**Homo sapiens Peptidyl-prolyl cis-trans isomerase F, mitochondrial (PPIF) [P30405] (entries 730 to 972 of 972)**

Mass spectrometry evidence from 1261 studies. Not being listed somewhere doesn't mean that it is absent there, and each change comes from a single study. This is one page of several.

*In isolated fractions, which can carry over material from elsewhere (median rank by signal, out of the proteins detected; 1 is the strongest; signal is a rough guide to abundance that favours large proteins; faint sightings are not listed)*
U2OS cells, mitochondrial membranes; rank 410 of 3600 (1 study)
HEK293F cells, microsomes; rank 460 of 3500 (1 study)
THP-1 macrophages, culture medium; rank 220 of 820 (2 studies, 100 to 350)
MOLM-13 cells, mitochondria; rank 360 of 2100 (1 study)
fibroblasts, mitochondria; rank 380 of 2300 (1 study)
MDA-MB-231 cells, culture medium; rank 300 of 1400 (2 studies, 100 to 500)
leukocyte- and platelet-rich fibrin, culture medium; rank 240 of 900 (1 study)
gastric mucus, mucus; rank 260 of 970 (1 study)
brain, sarkosyl-insoluble fraction; rank 410 of 2500 (1 study)
platelets, extracellular vesicles; rank 240 of 810 (1 study)
liver, low-speed pellet; rank 510 of 3600 (1 study)
K562 cells, mitochondria; rank 480 of 3100 (1 study)
U2OS cells, mitochondria-enriched membranes; rank 530 of 3900 (1 study)
K562 cells, mitochondria insoluble fraction; rank 450 of 2700 (1 study)
skeletal muscle, mitochondria-enriched fraction; rank 300 of 1100 (1 study)
angular gyrus, Sarkosyl-soluble fraction; rank 620 of 4000 (1 study)
HCT116 cells, nucleus; rank 550 of 3100 (2 studies, 370 to 740)
MDS-L cells, nucleus; rank 490 of 2400 (1 study)
MDA-MB-231 cells, nucleus; rank 690 of 4600 (1 study)
BxPC-3 cells, culture medium; rank 520 of 2600 (1 study)
fibroblasts, organelles; rank 830 of 6700 (1 study)
HEK293F cells, cytoplasm; rank 800 of 5700 (1 study)
fibroblasts, organelles (Homo sapiens with Murine respirovirus); rank 860 of 6700 (1 study)
pancreatic cancer cell lines, culture medium; rank 710 of 4100 (1 study)
NCCIT cells, membranes; rank 650 of 3400 (1 study)
T47D cells, mitochondria; rank 510 of 2100 (1 study)
angular gyrus, sarkosyl-insoluble fraction; rank 980 of 7500 (1 study)
LAPC-4 cells, extracellular vesicles; rank 850 of 5600 (1 study)
Caco-2 cells, culture medium; rank 510 of 2000 (1 study)
HCT116 cells, culture medium; rank 570 of 2500 (1 study)
colorectal cancer cell lines, culture medium; rank 750 of 4100 (1 study)
WI-26 fibroblasts, culture medium; rank 520 of 2000 (1 study)
RPE1 cells, chromatin; rank 820 of 4600 (1 study)
HPDE cells, culture medium; rank 530 of 2000 (1 study)
apoptotic bodies, extracellular vesicles; rank 580 of 2200 (1 study)
pancreatic ductal adenocarcinoma cells, secretome; rank 680 of 3100 (1 study)
HEK293 cells, soluble fraction; rank 810 of 4300 (1 study)
DOK cells, migrasomes; rank 590 of 2300 (1 study)
HNSCC cell lines, culture medium; rank 680 of 3000 (1 study)
K562 cells, lysosomes; rank 760 of 3700 (1 study)
16HBE14o- cells, microvesicles; rank 780 of 3800 (1 study)
fibroblasts, nucleus (Homo sapiens with Murine respirovirus); rank 1000 of 6600 (1 study)
fibroblasts, nucleus; rank 1000 of 6600 (1 study)
kidney organoids, cellular fraction; rank 840 of 4100 (1 study)
lung cancer cell lines, culture medium; rank 870 of 4100 (1 study)
cancer-associated fibroblasts, culture medium; rank 880 of 4100 (1 study)
3D bone model, culture medium; rank 660 of 2300 (1 study)
Huh7 cells, cytoplasm; rank 1100 of 5700 (1 study)
COLO 205 cells, culture medium; rank 670 of 2200 (1 study)
LS1034 cells, culture medium; rank 1100 of 5700 (1 study)
SW480 cells, culture medium; rank 1100 of 5100 (1 study)
brain white matter, myelin; rank 1000 of 4600 (1 study)
white matter, extracellular vesicles; rank 920 of 3500 (1 study)
PC-3 cells, extracellular vesicles; rank 1000 of 3600 (1 study)
hippocampus, lysis buffer extract; rank 1100 of 4300 (1 study)
liver, microsomes; rank 1100 of 3800 (1 study)
spinal cord, synaptoneurosomes; rank 1500 of 5500 (1 study)
engineered vascular tissue, soluble extract; rank 2400 of 8100 (1 study)

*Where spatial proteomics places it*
mitochondrion; U2OS cells, NCI-H1975 cells, NCI-H2009 cells, Flp-In 293 cells, MRC-5 cells, fibroblasts, HFFF2 cells, liver, HEK293 cells, SGBS adipocytes, THP-1 cells, iNeurons, iPSC-CMs, A549 cells

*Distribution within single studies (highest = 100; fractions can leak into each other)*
prostate cancer cell lines 100, upper aerodigestive tract cancer cell lines 74, autonomic ganglia cancer cell lines 70, haematopoietic and lymphoid cancer cell lines 69, down to thyroid cancer cells 32
HCC1187 cells 100, SK-BR-3 cells 93, BT-549 cells 60, MCF7 cells 56, down to HCC70 cells 36
HCC2157 cells 100, SUM185PE cells 51, MDA-MB-231 cells 31, BT-549 cells 29, down to HCC1937 cells 23
hepatocytes 100, Kupffer cells 17, hepatic stellate cells 14, liver sinusoidal endothelial cells 7
HT-29 cells 100, RKO cells 65, induced pluripotent stem cells 45
Caki-2 cells 100, A-498 cells 78, Caki-1 cells 56, ACHN cells 51, down to ECRF24 cells 25
HEL92.1.7 cells 100, MM1 cells 81, KG-1 cells 78, ML-2 cells 65, down to EOL-1 cells 22
SK-MEL-1 cells 100, SK-MEL-3 cells 92, A375 cells 89, SH-4 cells 74, down to RPMI-7951 cells 35
Kasumi-10 cells 100, TANOUE cells 88, MN-60 cells 87, SEM cells 76, down to DND-41 cells 34
SU.86.86 cells 100, KYSE-270 cells 71, TT cells 27, COR-L24 cells 21
HepG2 cells 100, HuH-1 cells 63, HuH-6 cells 61, SNU-182 cells 41, down to HLE cells 9
BLM cells 100, K562 cells 62, MCF7 cells 56, A431 cells 53, down to LPS141 cells 30
AsPC-1 cells 100, HPAC cells 89, MIA PaCa-2 cells 66, Panc 10.05 cells 53, down to PANC-1 cells 27
HepG2 cells 100, HuH-1 cells 64, Huh-6 cells 61, PH5CH-LTm cells 43, down to HLE cells 9
NCI-H1975 cells culture medium 100, NCI-H1437 cells culture medium 90, NCI-H23 cells culture medium 37
PANC-1 and stellate cell co-culture 100, PANC-1 cells 74, pancreatic stellate cells 23
OVSAHO cells 100, JHOC-5 cells 65, CaOV3 cells 58, ES-2 cells 40, down to A2780 cells 16
NOMO-1 cells 100, K562 cells 76, MOLM-16 cells 20
MCF10A cells 100, MDA-MB-231 cells 48, BT-549 cells 47
fractions of MDA-MB-231 cells: motile vesicles 100, blebbisomes 47, large extracellular vesicles 14, small extracellular vesicles 2

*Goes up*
22Rv1 prostate cancer cells vs benign RWPE-1 cells, both in MEM — human 22Rv1 prostate cancer cells vs human RWPE-1 benign prostate epithelial cells — 2.2× (n=3)
PTGES3 CRISPRi knockdown vs control sgRNA — human 22Rv1 prostate cancer cells expressing CRISPRi — 2× (n=3)
auranofin vs untreated control — human A375 melanoma cells — 1.6× (n=3)
gemcitabine (20 nM, 24 h) vs untreated — human A375 melanoma cells — 1.7× (n=3)
SARS-CoV-2 infection vs mock — primary human brain astrocytes cultured from healthy cortical tissue — 1.7× (n=3)
HIV-1 and SARS-CoV-2 co-infection vs mock — primary human brain astrocytes cultured from healthy cortical tissue — 2.2× (n=3)
EBV infection (2 days) vs uninfected — primary B cells isolated from human peripheral blood and cultured — 1.5× (n=3)
EBV infection (4 days) vs uninfected — primary B cells isolated from human peripheral blood and cultured — 2.2× (n=3)
EBV infection (7 days) vs uninfected — primary B cells isolated from human peripheral blood and cultured — 2.1× (n=3)
EBV infection (14 days) vs uninfected — primary B cells isolated from human peripheral blood and cultured — 2.1× (n=3)
EBV infection (28 days) vs uninfected — primary B cells isolated from human peripheral blood and cultured — 1.8× (n=3)
24 h after induction vs uninduced, both DMSO vehicle — chromatin fraction of human BLaER1 cells — 2.2× (n=3)
ARDS vs healthy control — sorted CD14++CD16- classical blood monocytes of adults — 3.7× (n=4)
triple-negative breast tumor vs matched adjacent non-tumor tissue — surgically resected breast tissue from patients with triple-negative breast cancer — 1.7× (n=9)
20 µM E2 vs untreated — human BT474 breast cancer cells — 1.6× (n=4)
rosiglitazone vs solvent control — adipocytes differentiated in culture from stromal vascular fraction cells of human subcutaneous adipose tissue — 9.3× (n=7)
doxycycline-induced EWSR1-FLI1 knockdown vs untreated — human EW-1 Ewing sarcoma cells with doxycycline-inducible EWSR1-FLI1 shRNA — 1.6× (n=3)
hypoxia (1% O2, 1 week) vs normoxia (21% O2) — human HEK293 wild-type cells — 1.8× (n=3)
NDUFB10 knockout vs wild type — human HEK293T cells — 1.7× (n=3)
serum-free substitute vs fetal bovine serum at seeding, 1 week culture — 3D spheroids of primary human hepatocytes — 1.9× (n=4)
HCMV infection (48 h) vs mock, in wild-type cells — human HFF-1 foreskin fibroblasts — 2.1× (n=4)
HCMV infection (72 h) vs mock, in wild-type cells — human HFF-1 foreskin fibroblasts — 2.2× (n=4)
HCMV infection (72 h) vs mock, in ZAP knockout cells — human HFF-1 foreskin fibroblasts — 2.4× (n=4)
narciclasine (24 h) vs DMSO — human HMC3 microglial cells — 2.1× (n=3)
Torin2 (24 h) vs DMSO — human HMC3 microglial cells — 1.9× (n=3)
miR-940 overexpression vs control pre-miR transfection — human HT-1080 fibrosarcoma cells — 2.1× (n=4)
replicative senescent vs proliferative — NP-40-insoluble fraction of human IMR90 lung fibroblasts — 2× (n=4)
replicative senescent vs proliferative, both ATP-supplemented — NP-40-insoluble fraction of human IMR90 lung fibroblasts — quantified only in Senescent ATP (n=4)
Inflachromene (5 days) vs untreated — proliferative early-passage human IMR90 lung fibroblasts — 1.9× (n=3)
induced hepatocytes vs iPSCs, both control — induced hepatocytes differentiated from human iPSCs in culture vs human induced pluripotent stem cells — 1.8× (n=5)
ATG12 knockout vs wild type — day-12 induced neurons derived from human H9 embryonic stem cells — 1.6× (n=3)
JC polyomavirus infection (day 21) vs mock infection — small extracellular vesicles from the supernatant of human iPSC-derived astrocytes — 2.8× (n=4)
day 60 vs day 5 of maturation, wild type — human iPSC-derived cardiomyocytes — 4.7× (n=3)
day 7 of differentiation vs day 0 iPSCs — human Ff-I01 iPSCs differentiated into hepatocyte-like cells in 2D culture — 1.5× (n=3)
day 13 of differentiation vs day 0 iPSCs — human Ff-I01 iPSCs differentiated into hepatocyte-like cells in 2D culture — 1.4× (n=3)
day 17 of differentiation vs day 0 iPSCs — human Ff-I01 iPSCs differentiated into hepatocyte-like cells in 2D culture — 4× (n=2)
day 21 of differentiation vs day 0 iPSCs — human Ff-I01 iPSCs differentiated into hepatocyte-like cells in 2D culture — 2.8× (n=3)
erdafitinib-resistant vs parental — human JMSU1 bladder cancer cells — 2× (n=3)
imatinib-resistant ImR vs parental K562, both drug-free — human K562 chronic myeloid leukemia cells and their imatinib-resistant derivative ImR — 1.7× (n=4)
chromophobe renal cell carcinoma tumour vs adjacent healthy kidney tissue — adjacent non-tumour kidney tissue from patients with chromophobe renal cell carcinoma — 2.2× (n=10)
LNCaP prostate cancer cells vs benign RWPE-1 cells, both in MEM — human LNCaP prostate cancer cells vs human RWPE-1 benign prostate epithelial cells — 2.6× (n=3)
M1 macrophages vs monocytes — monocyte-derived myeloid cells from healthy human blood donors vs monocytes from healthy human blood donors — 2.3× (n=3)
tamoxifen-resistant (TAMR) vs parental, both serum-starved and unstimulated — human MCF7 breast cancer cells — 1.7× (n=3)
palbociclib (7 days) vs DMSO, serum-free medium for the last 24 h — human MDA-MB-231 breast cancer cells — 1.3× (n=3)
palbociclib (7 days) vs DMSO — serum-free culture medium of human MDA-MB-231 breast cancer cells — 1.7× (n=3)
E14 (1 µM, 18 h) vs DMSO — human MM.1S multiple myeloma cells — 2.2× (n=4)
interferon gamma (M1 polarisation) vs M-CSF-only control — surface proteins of human monocyte-derived macrophages differentiated in culture from CD14+ blood monocytes — 1.7× (n=2)
M1 polarization (LPS + IFN-gamma) vs M2 polarization (IL-4 + IL-13) — in vitro polarized macrophages derived from blood monocytes of healthy donors — 1.7× (n=3)
CAF-induced MDSC vs immature dendritic cells — monocyte-derived myeloid cells from healthy human blood donors — 1.8× (n=3)
day 59 duct-like organoids vs day 13 pancreatic progenitors — pancreatic cells differentiated in vitro from human embryonic stem cell line HUES8 — 1.7× (n=3)
500 nM brequinar (7 days) vs DMSO — human PaTu-8902 pancreatic cancer cells — 1.6× (n=3)
5 uM brequinar (7 days) vs DMSO — human PaTu-8902 pancreatic cancer cells — 1.7× (n=3)
5 uM brequinar (24 h) vs DMSO — human PaTu-8988T pancreatic cancer cells — 1.3× (n=3)
long-term zinc treatment vs untreated — human PC-3 prostate cancer cells — 2.2× (n=3)
PC3 prostate cancer cells vs benign RWPE-1 cells, both in MEM — human PC3 prostate cancer cells vs human RWPE-1 benign prostate epithelial cells — 2.3× (n=3)
enlarged cells vs contact-inhibited cells, both in palbociclib for 6 days — human RPE1 cells arrested in G1 with palbociclib — 1.6× (n=3)
FLCN knockout vs FLCN wild-type — human RPTEC/TERT1 renal proximal tubular epithelial cells — 2.1× (n=3)
differentiation for 10 days vs undifferentiated, wild type — human SH-SY5Y neuroblastoma cells — 1.6× (n=3)
long-term endurance training vs untrained, in men — vastus lateralis skeletal muscle of adult men — 1.4× (n=9)
long-term endurance training vs untrained, in women — vastus lateralis skeletal muscle of adult women — 1.5× (n=8)
2 days after wounding vs 1 day after wounding — full-thickness skin biopsies from leg wounds of healthy older adults — 2.2× (n=14)
7 days after wounding vs 1 day after wounding — full-thickness skin biopsies from leg wounds of healthy older adults — 2.3× (n=14)
oxaliplatin vs untreated, both with OGT knockdown — human SW620 colorectal cancer cells — 3.5× (n=3)
chronic vs acute stimulation at day 8 — in vitro stimulated primary human T cells — 2.4× (n=3)
PMA-differentiated M0 macrophages vs undifferentiated THP-1 monocytes — PMA-differentiated human THP-1 macrophages vs human THP-1 cells — 6.4× (n=3)
10 µM ALGERNON (72 h) vs untreated — human U251 glioblastoma cells — 1.7× (n=3)
32 °C vs 37 °C in non-silencing control cells — human U-2 OS osteosarcoma cells — 1.7× (n=4)
H2O2 (20 min) vs untreated — chromatin fraction of human U2OS cells — 2.9× (n=4)
H2O2 (60 min) vs untreated — chromatin fraction of human U2OS cells — 2.7× (n=4)
TBXT-inhibiting DARPin D4 vs control DARPin E3_5, both with non-targeting sgRNA — human UM-Chor1 chordoma cells expressing Cas9 — 3.5× (n=3)
TBXT-inhibiting DARPin D4 vs control DARPin E3_5, both with IGFBP3 knockout — human UM-Chor1 chordoma cells expressing Cas9 — 2.3× (n=3)
reconditioning with whole blood vs decellularized — tissue-engineered human veins — 4.7× (n=15)
RAD23B siRNA vs non-targeting control siRNA, in etoposide-induced senescent cells — human WI-38 fibroblasts made senescent by etoposide treatment — 1.3× (n=4)

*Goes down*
Crohn's disease affected area vs control — ascending colon biopsies from pediatric patients — 1.9× (n=32)
osteogenic induction for 14 days vs growth medium (day 0), mock control cells — human ASC/TERT1 adipose-derived mesenchymal stem cells carrying an empty vector — 3.1× (n=3)
osteogenic induction for 14 days vs growth medium (day 0), control shRNA cells — human ASC/TERT1 adipose-derived mesenchymal stem cells carrying a control shRNA vector — 1.9× (n=3)
7 days storage vs immediate processing, citrate tube — large extracellular vesicles isolated from blood plasma of healthy adults — 33× (n=3)
BT-549 triple-negative breast cancer cells vs non-tumorigenic MCF-10A cells — human BT-549 breast cancer cells vs human MCF-10A breast epithelial cells — 2× (n=9)
3D culture vs 2D culture — human C3A hepatocellular carcinoma cells — 1.5× (n=3)
day 25 vs day 0 of differentiation — human cerebral organoids derived from stem cells — 1.7× (n=4)
day 43 vs day 0 of differentiation — human cerebral organoids derived from stem cells — 2.2× (n=4)
day 70 vs day 0 of differentiation — human cerebral organoids derived from stem cells — 3.1× (n=4)
day 120 vs day 0 of differentiation — human cerebral organoids derived from stem cells — 3.2× (n=4)
14 days of differentiation (PBS) vs undifferentiated — human neural stem cells differentiated in culture for 14 days vs human neural stem cells in culture — 1.5× (n=3)
embryoid body differentiation vs undifferentiated stem cells — embryoid bodies differentiated from human HS980 embryonic stem cells vs human HS980 embryonic stem cells — 1.4× (n=3)
neoplastic parenchyma vs histologically healthy acinar parenchyma — microdissected parenchymal regions of pancreas from pancreatic ductal adenocarcinoma patients — 2× (n=9)
chloroquine vs untreated — human Hap1 cells — 1.6× (n=2)
ATP5F1B knockout vs wild type — human HEK293 cells — 1.6× (n=3)
chronic heat stress 39 °C for 4 days vs 37 °C, Hsp90α knockout — human HEK293T cells — 1.6× (n=3)
chronic heat stress 39 °C for 4 days vs 37 °C, Hsp90β knockout — human HEK293T cells — 1.6× (n=3)
MG132 vs DMSO in complete medium — human HEK293T cells — 1.6× (n=4)
MG132 vs DMSO in cysteine-free medium — human HEK293T cells — 1.6× (n=4)
day 12 of hepatogenic differentiation vs day 0 undifferentiated — human induced pluripotent stem cells undergoing hepatogenic differentiation — 2.3× (n=4)
HNF4A DNA-binding domain deletion vs wild type, at day 9 — hepatic progenitor cells (day 9 of differentiation) derived from human embryonic stem cells — 1.7× (n=4)
HNF4A DNA-binding domain deletion vs wild type, at day 16 — immature hepatocytes (day 16 of differentiation) derived from human embryonic stem cells — 2.2× (n=4)
Ngn2-induced neurons (18 days) vs hiPSCs — human hiPSC-derived Ngn2-induced neurons vs human hiPSCs — 2.5× (n=2)
day 6 vs day 0 of neuronal differentiation — H9 human embryonic stem cells differentiating into induced neurons by NGN2 induction — 1.5× (n=2)
day 8 vs day 0 of neuronal differentiation — H9 human embryonic stem cells differentiating into induced neurons by NGN2 induction — 1.8× (n=2)
day 10 vs day 0 of neuronal differentiation — H9 human embryonic stem cells differentiating into induced neurons by NGN2 induction — 2.6× (n=2)
day 12 vs day 0 of neuronal differentiation — H9 human embryonic stem cells differentiating into induced neurons by NGN2 induction — 1.8× (n=2)
day 3 of neuronal differentiation vs undifferentiated iPSCs — human KOLF2.1J iPSCs differentiated into neurons in culture — 1.7× (n=5)
day 7 of neuronal differentiation vs undifferentiated iPSCs — human KOLF2.1J iPSCs differentiated into neurons in culture — 3.2× (n=5)
day 10 of neuronal differentiation vs undifferentiated iPSCs — human KOLF2.1J iPSCs differentiated into neurons in culture — 2.9× (n=5)
day 14 of neuronal differentiation vs undifferentiated iPSCs — human KOLF2.1J iPSCs differentiated into neurons in culture — 3.6× (n=5); this study has 2 more such comparisons
chronic BRAF-inhibitor resistant vs parental, both DMSO-treated — human K029A melanoma cells — 1.4× (n=3)
MYLIP knockdown vs non-targeting control — lysosomes isolated by Lyso-IP from human K562 CRISPRi cells (total lysosomal extract) — 1.4× (n=3)
PUM2 siRNA vs non-targeting siRNA — human KGN granulosa tumor cells — 1.6× (n=3)
day 34 vs day 22 of differentiation — kidney organoids differentiated from human induced pluripotent stem cells — 1.7× (n=3)
hepatocellular carcinoma tumor vs adjacent non-tumor tissue — liver tissue from patients with hepatocellular carcinoma — 2.5× (n=124)
lymphocyte-rich hepatocellular carcinoma vs adjacent normal tissue — formalin-fixed paraffin-embedded liver tissue from patients with hepatocellular carcinoma — 2.9× (n=13)
severe alcohol-related hepatitis vs healthy liver — RIPA-soluble protein fraction of human liver tissue — 2.1× (n=11)
alcohol-related cirrhosis vs healthy liver — RIPA-soluble protein fraction of human liver tissue — 2.3× (n=11)
autoimmune hepatitis vs metabolic dysfunction-associated steatotic liver disease — liver tissue of adults — 1.6× (n=15)
day 15 of differentiation vs day 0, wild type — human LUHMES cells differentiated towards neurons in culture — 2.4× (n=3)
TGF-β1 (10 days) vs untreated — human MCF10A cells — 1.4× (n=2)
co-culture with neural progenitor cells vs spheroids alone — human MCF-7 breast cancer cells FACS-sorted from 3D spheroids — 1.3× (n=4)
long-term estrogen-deprived (LTED) cells in their own estrogen-free medium vs parental cells in normal medium — human MCF7 breast cancer cells — 1.8× (n=3)
long-term estrogen deprivation vs parental regular medium — human MCF7 breast cancer cells — 1.8× (n=3)
TR-57 (150 nM, 48 h) vs DMSO vehicle — human MDA-MB-231 triple-negative breast cancer cells — 3.3× (n=11)
MDA-MB-231 triple-negative breast cancer cells vs non-tumorigenic MCF-10A cells — human MDA-MB-231 breast cancer cells vs human MCF-10A breast epithelial cells — 2.1× (n=9)
day 10 vs day 1 of differentiation, without IGF1 — primary human myotubes differentiated in culture from skeletal muscle myoblasts in serum-free medium — 1.6× (n=4)
ONECUT2 induction with doxycycline vs uninduced — human NCI-H510 small cell lung cancer cells with doxycycline-inducible ONECUT2 — 1.5× (n=4)
day 18 vs day 0 of neuronal induction, 3D culture — human ReNcell neural stem cells differentiated into neurons — 1.7× (n=2)
retinoic acid (7 days) vs vehicle — human SH-SY5Y neuroblastoma cells — 1.7× (n=3)
differentiated vs undifferentiated, wild type — human SH-SY5Y neuroblastoma cells — 1.9× (n=3)
hypoxia vs normoxia, both at pH 7.4 — human SW1222 colorectal cancer cells — 2.2× (n=3)
TNF plus cycloheximide (24 h) vs before treatment — culture supernatant of human THP-1 cells — 2.5× (n=4)
TA shRNA knockdown vs no knockdown, both with doxycycline for 9 days — human WaGa Merkel cell carcinoma cells — 1.8× (n=3)
TA shRNA knockdown vs wild type (10 days) — human WaGa Merkel cell carcinoma cells — 2.1× (n=3)

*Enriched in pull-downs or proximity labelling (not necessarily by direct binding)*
p62 pull-down vs IgG control, untreated cells — anti-p62 immunoprecipitates from human A549 cells vs IgG control immunoprecipitates from human A549 cells — quantified only in p62 IP untreated (n=4)
COX4-Flag pull-down vs COA7 knockout control — anti-FLAG pull-downs from human cultured cells — 3.3× (n=3)
TMEM126A-Flag pull-down vs wild-type control, digitonin — anti-FLAG pull-downs from human cultured cells — quantified only in TMEM126A-Flag Dig (n=3)
UV crosslinked vs non-crosslinked — poly(A) RNA-bound proteins from mitochondria isolated from 4-thiouridine-labelled human HEK293e cells — quantified only in crosslinked (n=3)
FLAG-SFXN4 pull-down vs control pull-down — anti-FLAG pull-downs from human HEK293 cells — 2.9× (n=3)
COX4-FLAG pull-down vs untagged control — anti-FLAG pull-downs from human HEK293 cells — 3.7× (n=3)
10 µM P4:30 probe vs DMSO without probe — streptavidin pull-downs of probe-labeled proteins from HEK293 cell lysate — 2.1× (n=4, technical repeats)
hydroxylamine-treated vs no-hydroxylamine control, oleic acid-treated cells — acyl-biotin exchange pull-downs from human umbilical vein endothelial cells (HUVEC) — quantified only in OA +HA (n=2)
EV RNA-tagged pull-down vs control, 5 h co-incubation — RNA-binding protein pull-downs from human Jurkat T cells co-incubated with EVs from RBE cells — quantified only in EV RNA 5 h (n=3)
His6-Max pull-down vs His6-GFP control pull-down — His6-tagged bait pull-downs on m-IMAC columns from human MCF-7 cell lysate — 5.2× (n=3, technical repeats)
TLR7 probe vs IgG control — streptavidin pull-downs of cell-surface proximity-labelled human MEL562 melanoma cells — 52× (n=3)
G3BP1-APEX vs NES-APEX pull-down, both with DMSO and arsenate stress — streptavidin pull-downs of APEX-biotinylated proteins from tetracycline-induced human U2OS cells under sodium arsenate stress — quantified only in G3BP1-APEX DMSO (n=3)

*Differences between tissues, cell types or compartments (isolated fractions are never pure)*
density fraction 4 (endo-lysosomal-enriched EVs) vs fraction 1 (plasma membrane-enriched EVs) — extracellular vesicles isolated by density gradient from postmortem brain tissue of individuals with Alzheimer's disease — 2.2× lower (n=8)
density fraction 7 (mitochondria-enriched EVs) vs fraction 4 (endo-lysosomal-enriched EVs) — extracellular vesicles isolated by density gradient from postmortem brain tissue of individuals with Alzheimer's disease — 2.4× higher (n=8)
density fraction 8 vs fraction 1 — extracellular vesicles isolated by density gradient from postmortem brain tissue of individuals with Alzheimer's disease — 2.9× higher (n=5)
membrane/organelle fraction vs cytosol, resting cells — Homo sapiens CD4+ T cells — 4× higher (n=3)
isolated cerebral vessels vs bulk cortical tissue — cortical brain tissue of healthy adult humans — 4.5× lower (n=4)
nuclear fraction vs cytoplasmic fraction — Homo sapiens HEK293F cells — 4.7× lower (n=4)
microsomes vs cell lysate — human HEK293T cells expressing cleavable epitope-tagged REEP5 — 1.9× lower (n=3)
microsomes vs cell lysate — human HEK293T cells expressing cleavable epitope-tagged SEC61b — 4.3× lower (n=3)
hepatic stellate cells vs hepatocytes — Homo sapiens — 6.6× lower (n=3)
HepG2 cells vs PH5CH hepatocytes — Homo sapiens — 2.1× higher (n=3)
HLE cells vs PH5CH hepatocytes — Homo sapiens — 3.8× lower (n=3)
HT-29 cells vs iPSCs — Homo sapiens — 2.2× higher (n=3)
KURAMOCHI vs OVSAHO cells — Homo sapiens — 5.5× lower (n=6)
KURAMOCHI vs CAOV3 cells — Homo sapiens — 3.2× lower (n=6)
liver sinusoidal endothelial cells vs hepatocytes — Homo sapiens — 12× lower (n=3)
MoVes vs small EVs — extracellular vesicles from human MDA-MB-231 breast cancer cells — 65× higher (n=3)
islets vs exocrine tissue, non-pregnant — Homo sapiens — 3.4× lower (n=6)
RKO cells vs iPSCs — Homo sapiens — 1.4× higher (n=3)
SCC-25 cells vs HSC-6 cells — Homo sapiens — 1.7× lower (n=3)
small extracellular vesicles vs cell lysate — human SW480 colorectal cancer cells — quantified only in SW480 lysate (n=3)
small membrane-bound remnants vs cell lysate — human SW480 colorectal cancer cells — quantified only in SW480 lysate (n=3)

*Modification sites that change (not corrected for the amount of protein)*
K86 GlyGly(K) remnant of ubiquitin and ISG15 conjugation (P30405): ISG15 knockdown vs control — lipid droplets isolated from oleic acid-treated, Mycobacterium tuberculosis-infected human THP-1 macrophages — quantified only in Control (n=3)
Y121 phosphotyrosine (P30405): CRP-XL (10 µg/ml, 5 min) vs resting — washed blood platelets from healthy adult volunteers — 1.9× lower (n=5)